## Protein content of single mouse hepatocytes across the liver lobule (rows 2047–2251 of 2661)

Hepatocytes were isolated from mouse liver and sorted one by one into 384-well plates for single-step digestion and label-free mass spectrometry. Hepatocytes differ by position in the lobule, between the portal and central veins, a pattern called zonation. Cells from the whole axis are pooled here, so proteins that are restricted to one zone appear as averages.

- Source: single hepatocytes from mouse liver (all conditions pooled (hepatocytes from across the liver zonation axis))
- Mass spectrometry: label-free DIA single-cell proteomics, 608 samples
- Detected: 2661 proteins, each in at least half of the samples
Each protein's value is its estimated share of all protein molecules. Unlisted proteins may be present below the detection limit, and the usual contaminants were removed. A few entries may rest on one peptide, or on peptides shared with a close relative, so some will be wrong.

| gene | name | share (ppm) | detected in |
| --- | --- | --- | --- |
| Slc27a4 | Long-chain fatty acid transport protein 4 | 11 | 437/608 |
| Me1 | NADP-dependent malic enzyme | 11 | 422/608 |
| Zc2hc1c | Zinc finger C2HC domain-containing protein 1C | 11 | 369/608 |
| Serpind1 | Heparin cofactor 2 | 11 | 481/608 |
| Pex6 | Peroxisomal ATPase PEX6 | 11 | 542/608 |
| Diablo | Diablo IAP-binding mitochondrial protein | 11 | 510/608 |
| Fkbp4 | Peptidyl-prolyl cis-trans isomerase FKBP4 | 11 | 337/608 |
| Stard5 | StAR-related lipid transfer protein 5 | 11 | 364/608 |
| Tial1 | Nucleolysin TIAR | 11 | 376/608 |
| Bclaf1 | Bcl-2-associated transcription factor 1 | 11 | 384/608 |
| Ctso | Cathepsin O | 11 | 485/608 |
| P01637 | Ig kappa chain V-V region T1 | 11 | 329/608 |
| Lmbrd1 | Lysosomal cobalamin transport escort protein LMBD1 | 10 | 355/608 |
| Slc35e1 | Solute carrier family 35 member E1 | 10 | 500/608 |
| Rras2 | Ras-related protein R-Ras2 | 10 | 483/608 |
| Plxnb2 | Plexin-B2 | 10 | 482/608 |
| Pars2 | Probable proline--tRNA ligase, mitochondrial | 10 | 418/608 |
| Septin9 | Septin-9 | 10 | 405/608 |
| Abhd10 | Palmitoyl-protein thioesterase ABHD10, mitochondrial | 10 | 437/608 |
| Nipsnap2 | Protein NipSnap homolog 2 | 10 | 414/608 |
| Psma4 | Proteasome subunit alpha type-4 | 10 | 436/608 |
| Rex1bd | Required for excision 1-B domain-containing protein | 10 | 319/608 |
| Lcat | Phosphatidylcholine-sterol acyltransferase | 10 | 544/608 |
| Dera | Deoxyribose-phosphate aldolase | 10 | 318/608 |
| Sec13 | Protein SEC13 homolog | 10 | 357/608 |
| Ilf3 | Interleukin enhancer-binding factor 3 | 10 | 418/608 |
| Mup20 | Major urinary protein 20 | 10 | 352/608 |
| Sars2 | Serine--tRNA ligase, mitochondrial | 10 | 499/608 |
| Cwc15 | Spliceosome-associated protein CWC15 homolog | 10 | 404/608 |
| Fn1 | Fibronectin | 10 | 462/608 |
| Isoc2b | Isochorismatase domain-containing protein 2B | 10 | 431/608 |
| Gstt2 | Glutathione S-transferase theta-2 | 10 | 320/608 |
| Sqle | Squalene monooxygenase | 10 | 424/608 |
| Urah | 5-hydroxyisourate hydrolase | 10 | 365/608 |
| Snrnp27 | U4/U6.U5 small nuclear ribonucleoprotein 27 kDa protein | 10 | 378/608 |
| Tjp3 | Tight junction protein ZO-3 | 10 | 517/608 |
| Parp9 | Protein mono-ADP-ribosyltransferase PARP9 | 10 | 345/608 |
| Atp2b1 | Plasma membrane calcium-transporting ATPase 1 | 10 | 427/608 |
| Cirbp | Cold-inducible RNA-binding protein | 9.9 | 420/608 |
| Mecp2 | Methyl-CpG-binding protein 2 | 9.9 | 425/608 |
| Slc6a13 | Sodium- and chloride-dependent GABA transporter 2 | 9.9 | 490/608 |
| Q5EBG8 | Uncharacterized protein C1orf50 homolog | 9.9 | 406/608 |
| Slc46a1 | Proton-coupled folate transporter | 9.9 | 460/608 |
| Aco1 | Cytoplasmic aconitate hydratase | 9.9 | 387/608 |
| Man2b1 | Lysosomal alpha-mannosidase | 9.8 | 419/608 |
| Oplah | 5-oxoprolinase | 9.7 | 306/608 |
| Gss | Glutathione synthetase | 9.7 | 401/608 |
| Supv3l1 | ATP-dependent RNA helicase SUPV3L1, mitochondrial | 9.7 | 479/608 |
| Pnkd | Probable thioesterase PNKD | 9.7 | 428/608 |
| Dag1 | Dystroglycan 1 | 9.7 | 407/608 |
| Ctsc | Dipeptidyl peptidase 1 | 9.7 | 544/608 |
| Scamp4 | Secretory carrier-associated membrane protein 4 | 9.7 | 317/608 |
| Qars1 | Glutamine--tRNA ligase | 9.7 | 372/608 |
| Tmem126b | Complex I assembly factor TMEM126B, mitochondrial | 9.7 | 412/608 |
| Cdkn2aip | CDKN2A-interacting protein | 9.7 | 433/608 |
| Alas1 | 5-aminolevulinate synthase, non-specific, mitochondrial | 9.6 | 379/608 |
| Brix1 | Ribosome biogenesis protein BRX1 homolog | 9.6 | 471/608 |
| Stxbp3 | Syntaxin-binding protein 3 | 9.6 | 374/608 |
| Mrpl17 | Large ribosomal subunit protein bL17m | 9.5 | 440/608 |
| C5 | Complement C5 | 9.5 | 403/608 |
| Hdgfl2 | Hepatoma-derived growth factor-related protein 2 | 9.4 | 470/608 |
| Arl5c | ADP-ribosylation factor-like protein 5C | 9.4 | 358/608 |
| Slco2a1 | Solute carrier organic anion transporter family member 2A1 | 9.3 | 473/608 |
| Pi4k2a | Phosphatidylinositol 4-kinase type 2-alpha | 9.3 | 484/608 |
| Smarce1 | SWI/SNF-related matrix-associated actin-dependent regulator of chromatin subfamily E member 1 | 9.2 | 471/608 |
| Cpn2 | Carboxypeptidase N subunit 2 | 9.2 | 492/608 |
| Ambp | Protein AMBP | 9.2 | 491/608 |
| Ptpn1 | Tyrosine-protein phosphatase non-receptor type 1 | 9.2 | 454/608 |
| Ncbp2 | Nuclear cap-binding protein subunit 2 | 9.2 | 361/608 |
| Naca | Nascent polypeptide-associated complex subunit alpha, muscle-specific form | 9.1 | 388/608 |
| Prkra | Interferon-inducible double-stranded RNA-dependent protein kinase activator A | 9.1 | 412/608 |
| Csnk1a1 | Casein kinase I isoform alpha | 9.1 | 414/608 |
| Shroom2 | Protein Shroom2 | 9.1 | 549/608 |
| Luc7l3 | Luc7-like protein 3 | 9.1 | 441/608 |
| Mybbp1a | Myb-binding protein 1A | 9.1 | 308/608 |
| Txndc15 | Thioredoxin domain-containing protein 15 | 9.1 | 403/608 |
| Syvn1 | E3 ubiquitin-protein ligase synoviolin | 9.1 | 417/608 |
| Abcg5 | ATP-binding cassette sub-family G member 5 | 9 | 482/608 |
| Def6 | Differentially expressed in FDCP 6 | 9 | 555/608 |
| Abce1 | ATP-binding cassette sub-family E member 1 | 9 | 328/608 |
| Tor1a | Torsin-1A | 9 | 461/608 |
| Fam3a | Protein FAM3A | 9 | 472/608 |
| Bcap29 | B-cell receptor-associated protein 29 | 8.9 | 439/608 |
| Mrpl38 | Large ribosomal subunit protein mL38 | 8.9 | 396/608 |
| Zfr | Zinc finger RNA-binding protein | 8.9 | 384/608 |
| Copg1 | Coatomer subunit gamma-1 | 8.9 | 335/608 |
| Ttr | Transthyretin | 8.9 | 386/608 |
| Cpne3 | Copine-3 | 8.8 | 308/608 |
| Plrg1 | Pleiotropic regulator 1 | 8.8 | 502/608 |
| Srrm2 | Serine/arginine repetitive matrix protein 2 | 8.8 | 346/608 |
| Arcn1 | Coatomer subunit delta | 8.8 | 374/608 |
| Sec23b | Protein transport protein Sec23B | 8.8 | 327/608 |
| Pcmt1 | Protein-L-isoaspartate(D-aspartate) O-methyltransferase | 8.8 | 420/608 |
| Mov10 | Putative helicase MOV-10 | 8.8 | 407/608 |
| Psap | Prosaposin | 8.8 | 484/608 |
| Baiap2l1 | BAR/IMD domain-containing adapter protein 2-like 1 | 8.8 | 427/608 |
| Proc | Vitamin K-dependent protein C | 8.7 | 519/608 |
| Sft2d2 | Vesicle transport protein SFT2B | 8.7 | 473/608 |
| C1galt1c1 | C1GALT1-specific chaperone 1 | 8.7 | 458/608 |
| Kpna3 | Importin subunit alpha-4 | 8.7 | 377/608 |
| Surf6 | Surfeit locus protein 6 | 8.7 | 493/608 |
| Hspa1b | Heat shock 70 kDa protein 1B | 8.7 | 424/608 |
| Cars2 | Probable cysteine--tRNA ligase, mitochondrial | 8.6 | 475/608 |
| Hnrnpd | Heterogeneous nuclear ribonucleoprotein D0 | 8.6 | 330/608 |
| Tmem223 | Transmembrane protein 223 | 8.6 | 346/608 |
| Pex10 | Peroxisome biogenesis factor 10 | 8.6 | 487/608 |
| Abcf1 | ATP-binding cassette sub-family F member 1 | 8.6 | 442/608 |
| Cpsf7 | Cleavage and polyadenylation specificity factor subunit 7 | 8.6 | 381/608 |
| Ubtf | Nucleolar transcription factor 1 | 8.6 | 399/608 |
| Pisd | Phosphatidylserine decarboxylase proenzyme, mitochondrial | 8.6 | 522/608 |
| Yif1a | Protein YIF1A | 8.5 | 498/608 |
| Csde1 | Cold shock domain-containing protein E1 | 8.5 | 411/608 |
| Gna13 | Guanine nucleotide-binding protein subunit alpha-13 | 8.5 | 422/608 |
| Upf1 | Regulator of nonsense transcripts 1 | 8.5 | 394/608 |
| Erbb4 | Receptor tyrosine-protein kinase erbB-4 | 8.4 | 489/608 |
| Lman2l | VIP36-like protein | 8.4 | 457/608 |
| Acot2 | Acyl-coenzyme A thioesterase 2, mitochondrial | 8.4 | 459/608 |
| Efr3a | Protein EFR3 homolog A | 8.4 | 473/608 |
| Cyp4f3 | Cytochrome P450 4F3 | 8.4 | 520/608 |
| Retreg3 | Reticulophagy regulator 3 | 8.4 | 550/608 |
| Cdc73 | Parafibromin | 8.3 | 399/608 |
| Stx17 | Syntaxin-17 | 8.3 | 350/608 |
| F9 | Coagulation factor IX | 8.3 | 512/608 |
| Mif | Macrophage migration inhibitory factor | 8.2 | 330/608 |
| Uqcc1 | Ubiquinol-cytochrome c reductase complex assembly factor 1 | 8.2 | 428/608 |
| Serpinf1 | Pigment epithelium-derived factor | 8.2 | 360/608 |
| Dhodh | Dihydroorotate dehydrogenase (quinone), mitochondrial | 8.2 | 477/608 |
| Abca8b | ABC-type organic anion transporter ABCA8B | 8.2 | 450/608 |
| Smc3 | Structural maintenance of chromosomes protein 3 | 8.2 | 398/608 |
| Tra2b | Transformer-2 protein homolog beta | 8.2 | 393/608 |
| Cd82 | CD82 antigen | 8.2 | 375/608 |
| Ttc39c | Tetratricopeptide repeat protein 39C | 8.1 | 479/608 |
| Nup98 | Nuclear pore complex protein Nup98-Nup96 | 8.1 | 525/608 |
| Rrp9 | U3 small nucleolar RNA-interacting protein 2 | 8.1 | 501/608 |
| Gys1 | Glycogen [starch] synthase, muscle | 8.1 | 443/608 |
| Apoa4 | Apolipoprotein A-IV | 8.1 | 416/608 |
| Ndufab1 | Acyl carrier protein, mitochondrial | 8.1 | 453/608 |
| Celf2 | CUGBP Elav-like family member 2 | 8.1 | 447/608 |
| Pds5a | Sister chromatid cohesion protein PDS5 homolog A | 8 | 392/608 |
| Tlr13 | Toll-like receptor 13 | 8 | 431/608 |
| Cherp | Calcium homeostasis endoplasmic reticulum protein | 8 | 456/608 |
| H2-Q10 | H-2 class I histocompatibility antigen, Q10 alpha chain | 8 | 512/608 |
| Mospd2 | Motile sperm domain-containing protein 2 | 8 | 490/608 |
| Smarcc2 | SWI/SNF complex subunit SMARCC2 | 7.9 | 386/608 |
| Sidt2 | SID1 transmembrane family member 2 | 7.9 | 473/608 |
| Mgat1 | Alpha-1,3-mannosyl-glycoprotein 2-beta-N-acetylglucosaminyltransferase | 7.9 | 464/608 |
| Zc3hav1 | Zinc finger CCCH-type antiviral protein 1 | 7.9 | 414/608 |
| Cyp2u1 | Cytochrome P450 2U1 | 7.8 | 438/608 |
| Ocln | Occludin | 7.8 | 417/608 |
| Tcerg1 | Transcription elongation regulator 1 | 7.8 | 422/608 |
| Mpv17l2 | Mpv17-like protein 2 | 7.8 | 337/608 |
| Cyp39a1 | 24-hydroxycholesterol 7-alpha-hydroxylase | 7.7 | 338/608 |
| Tpm4 | Tropomyosin alpha-4 chain | 7.7 | 351/608 |
| Nln | Neurolysin, mitochondrial | 7.7 | 431/608 |
| Selenop | Selenoprotein P | 7.7 | 443/608 |
| Mrps25 | Small ribosomal subunit protein mS25 | 7.7 | 386/608 |
| Tmem120a | Transmembrane protein 120A | 7.6 | 432/608 |
| Myo6 | Unconventional myosin-VI | 7.6 | 323/608 |
| Numa1 | Nuclear mitotic apparatus protein 1 | 7.6 | 357/608 |
| Rcc1l | RCC1-like G exchanging factor-like protein | 7.6 | 443/608 |
| Msl1 | Male-specific lethal 1 homolog | 7.5 | 555/608 |
| Metap2 | Methionine aminopeptidase 2 | 7.5 | 383/608 |
| Cbx1 | Chromobox protein homolog 1 | 7.5 | 423/608 |
| Rft1 | Man(5)GlcNAc(2)-PP-dolichol translocation protein RFT1 | 7.5 | 497/608 |
| Cfh | Complement factor H | 7.5 | 477/608 |
| Son | Protein SON | 7.5 | 422/608 |
| Clptm1l | Lipid scramblase CLPTM1L | 7.5 | 501/608 |
| Ddx6 | Probable ATP-dependent RNA helicase DDX6 | 7.4 | 358/608 |
| RTRAF | RNA transcription, translation and transport factor protein | 7.4 | 327/608 |
| Hint3 | Adenosine 5'-monophosphoramidase HINT3 | 7.4 | 369/608 |
| Atpsckmt | ATP synthase subunit C lysine N-methyltransferase | 7.4 | 463/608 |
| Ykt6 | Synaptobrevin homolog YKT6 | 7.3 | 357/608 |
| Lars1 | Leucine--tRNA ligase, cytoplasmic | 7.3 | 326/608 |
| Golga7 | Golgin subfamily A member 7 | 7.3 | 468/608 |
| Kpnb1 | Importin subunit beta-1 | 7.3 | 326/608 |
| Slc10a5 | Sodium/bile acid cotransporter 5 | 7.3 | 442/608 |
| Acsl4 | Long-chain-fatty-acid--CoA ligase 4 | 7.3 | 426/608 |
| Abcd2 | ATP-binding cassette sub-family D member 2 | 7.3 | 413/608 |
| Rab29 | Ras-related protein Rab-7L1 | 7.3 | 448/608 |
| Coro1b | Coronin-1B | 7.3 | 308/608 |
| Clic4 | Chloride intracellular channel protein 4 | 7.2 | 338/608 |
| Ncbp1 | Nuclear cap-binding protein subunit 1 | 7.2 | 478/608 |
| Slc25a44 | Solute carrier family 25 member 44 | 7.1 | 357/608 |
| Chid1 | Chitinase domain-containing protein 1 | 7.1 | 317/608 |
| Cdk9 | Cyclin-dependent kinase 9 | 7.1 | 387/608 |
| Hnrnpul1 | Heterogeneous nuclear ribonucleoprotein U-like protein 1 | 7.1 | 382/608 |
| Mtif2 | Translation initiation factor IF-2, mitochondrial | 7.1 | 498/608 |
| Osbp | Oxysterol-binding protein 1 | 7.1 | 305/608 |
| Prpf31 | U4/U6 small nuclear ribonucleoprotein Prp31 | 7.1 | 419/608 |
| Lgals8 | Galectin-8 | 7 | 344/608 |
| Eif4g1 | Eukaryotic translation initiation factor 4 gamma 1 | 7 | 330/608 |
| Borcs5 | BLOC-1-related complex subunit 5 | 7 | 502/608 |
| Myo1e | Unconventional myosin-Ie | 7 | 412/608 |
| Fcgrt | IgG receptor FcRn large subunit p51 | 7 | 429/608 |
| Scyl2 | SCY1-like protein 2 | 7 | 405/608 |
| Taf5 | Transcription initiation factor TFIID subunit 5 | 6.9 | 445/608 |
| Nfia | Nuclear factor 1 A-type | 6.9 | 337/608 |
| Des | Desmin | 6.9 | 377/608 |
| Ndc1 | Nucleoporin NDC1 | 6.9 | 447/608 |
| Trappc13 | Trafficking protein particle complex subunit 13 | 6.9 | 475/608 |
| Htatsf1 | 17S U2 SnRNP complex component HTATSF1 | 6.9 | 376/608 |
| Ewsr1 | RNA-binding protein EWS | 6.9 | 307/608 |
| Erlec1 | Endoplasmic reticulum lectin 1 | 6.8 | 488/608 |
| Hoga1 | 4-hydroxy-2-oxoglutarate aldolase, mitochondrial | 6.8 | 384/608 |
| Nup133 | Nuclear pore complex protein Nup133 | 6.8 | 502/608 |